# Pseudomonas putida PP_4243 Pyoverdine synthetase

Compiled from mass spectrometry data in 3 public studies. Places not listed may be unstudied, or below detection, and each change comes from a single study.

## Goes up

acetate vs glucose as carbon source [Pseudomonas putida KT2440 wild-type strain cultures]: 4.2-fold (n=3)
evolved strain LSM1 vs parental strain JE3692, both in glucose minimal medium [cells of engineered Pseudomonas putida KT2440 strains]: 39-fold (n=4)
gacA E197K and fabB L77P double mutant vs parental strain, both grown in 100 mM acetate [genome-reduced Pseudomonas putida KT2440 SEM1.4 cells grown on acetate minimal medium]: quantified only in Double mutant (n=4)

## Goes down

high sugar mixture vs glucose minimal medium, evolved strain LSM1 [cells of engineered Pseudomonas putida KT2440 strains]: 11-fold (n=4)